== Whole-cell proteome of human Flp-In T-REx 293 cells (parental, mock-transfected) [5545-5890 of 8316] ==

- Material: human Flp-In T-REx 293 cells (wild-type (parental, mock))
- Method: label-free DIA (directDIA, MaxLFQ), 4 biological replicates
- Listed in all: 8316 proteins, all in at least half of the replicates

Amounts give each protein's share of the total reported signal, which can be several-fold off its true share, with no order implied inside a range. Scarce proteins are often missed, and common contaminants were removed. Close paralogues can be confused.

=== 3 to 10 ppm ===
ABCA3; ABHD15; ABHD17A; ABHD17B; ACD; ADAM22; AGTPBP1; AHR.
AKAP10; AKAP11; AKAP3; ALAD; ALMS1; ALX1; AMOTL1; ANKH.
ANP32A; AP1S2; APBB2; APEX2; APPBP2; APPL2; ARF1; ARFGEF3.
ARHGAP26; ARHGAP27; ARSA; ASF1A; ATG16L1; ATG2A; ATN1; ATP5PD.
AUNIP; AVEN; AXIN1; BACE2; BBS4; BIN3; BIRC2; BORCS6.
BPNT2; BRCA2; C1orf43; C1QBP; C2orf49; CACNA2D2; CALCOCO2; CAPN5.
CARD19; CCDC137; CCDC14; CCNC; CCNY; CCPG1; CD63; CDAN1.
CDCA3; CDK19; CENPO; CEP112; CEP120; CEP44; CERS6; CHAC2.
CHN1; CHPF; CLSTN1; CNNM2; COL4A1; COL6A1; COMMD9; CORO2A.
CPNE2; CRAMP1; CRBN; CRTC1; CRYBG3; CTDP1; CUEDC1; CUEDC2.
CXorf38; CYP2J2; DAGLB; DCAF15; DDB2; DGKH; DHRS1; DIAPH2.
DIPK1B; DIS3L2; DMAC1; DMTN; DNTTIP1; DPF3; DPH5; DSTYK.
EAPP; EEF2K; EFNB3; EIPR1; ELF1; ELF2; ELK1; ELL2.
ELP4; EME1; EML2; EOGT; EPB41L4B; EPHX2; ERF; FAM185A.
FAM193B; FAM210A; FBLN1; FBXL3; FKBPL; FNBP1L; FNDC3B; FPGS.
FRS2; GALNT11; GALNT16; GAN; GCFC2; GDAP2; GGPS1; GKAP1.
GLCCI1; GNA12; GNAZ; GOLGA1; GPC1; GPC4; GPRIN3; GSTCD.
GSTP1; HAUS2; HDHD2; HERC1; HLA-DRB1; HOXC13; HPCAL1; HSD17B11.
HUS1; HYCC1; IFI30; IFT56; IQSEC1; IREB2; ITFG2; ITPA.
ITPRIP; JOSD1; KALRN; KAT6B; KHNYN; KLHL22; KLHL26; KMT5A.
LAMA4; LIMCH1; LIPT2; LRP8; MAB21L1; MAEA; MAGED4; MAGI3.
MAP2K5; MAP3K1; MARVELD2; MBD6; MCC; MCUR1; MED19; MED30.
MED8; MEF2A; MEF2C; MEGF9; MEX3D; MFHAS1; MICAL2; MIS18A.
MRFAP1L2; MRPL9; MRPS17; MYD88; NADK; NCS1; NEIL2; NEK1.
NET1; NETO2; NFKB1; NIBAN1; NUBPL; NUDT6; ORAI1; OSTF1.
OTUD3; PAG1; PAM; PAN3; PANK2; PBX1; PBX2; PEDS1.
PEX16; PEX2; PGBD5; PHKA1; PHKB; PI4K2B; PI4KB; PICK1.
PIGU; PIK3R3; PIKFYVE; PKD2; PLAGL2; PLCB4; PNKD; POFUT2.
POGK; POLE4; POLR3K; PPFIA3; PPM1F; PPP1R14C; PPP2R3C; PPP3CC.
PRDX5; PRELID1; PRKAG2; PRMT7; PRR14; PTPN12; PTPRJ; PTPRK.
R3HCC1; RAB1A; RAD51; RBBP9; RBM20; RESF1; RFTN1; RFXAP.
RHBDD2; RILPL1; RMI2; RNASET2; RND3; RNF123; RNF34; ROBO1.
RPGRIP1L; RPL35A; RRAS; RTKN2; SALL1; SCFD2; SCMH1; SDSL.
SEMA6A; SENP2; SEPTIN3; SFXN5; SGK3; SH2B1; SH3GL3; SH3KBP1.
SLC12A7; SLC1A4; SLC25A25; SLC35F2; SLC4A7; SLF2; SLIRP; SMTN.
SNAPIN; SPATA2; SPATS2; SRC; STK11IP; STK17B; STX8; STXBP5.
SULF2; SUPT20H; TAF11; TBC1D31; TBX3; THAP4; TIMM17A; TKFC.
TLE5; TLX3; TMBIM6; TMEM201; TMEM230; TRAM2; TRAPPC6B; TRIM9.
TRIR; TRIT1; TSHZ3; TSPAN33; TTC14; TUBE1; TXNDC17; TYW5.
UBAP1; UBE2Z; UBE3B; UBL3; UBP1; ULBP3; UNC5B; UNC5C.
USP38; VPS39; WDR13; WDR25; WDSUB1; WEE1; YAP1; ZBTB2.
ZBTB24; ZBTB39; ZBTB40; ZC4H2; ZCCHC2; ZFHX3; ZFYVE9; ZKSCAN4.
ZNF227; ZNF239; ZNF268; ZNF3; ZNF362; ZNF460; ZNF618; ZNF776.
ZNFX1; ZNHIT3.